**Probable protein transport protein Sec61 subunit gamma (9G6.310), Neurospora crassa [Q9C2D4]**

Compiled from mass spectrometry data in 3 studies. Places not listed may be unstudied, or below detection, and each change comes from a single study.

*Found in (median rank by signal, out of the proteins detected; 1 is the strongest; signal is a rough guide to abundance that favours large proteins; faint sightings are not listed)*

cultured cells	no. 1600 of 3200 (2 studies, 1200 to 1900)
conidia	no. 2000 of 3600 (1 study)
mycelium	no. 2100 of 3600 (1 study)